LOC100784608 Coatomer subunit gamma, Glycine max

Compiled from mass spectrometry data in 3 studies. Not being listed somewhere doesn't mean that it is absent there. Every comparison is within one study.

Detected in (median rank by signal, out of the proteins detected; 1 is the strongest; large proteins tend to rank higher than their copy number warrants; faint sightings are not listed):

- root — no. 560 of 5500 (1 study)
- leaf — no. 1400 of 7200 (1 study)
- alternative protein food — no. 1900 of 4300 (1 study)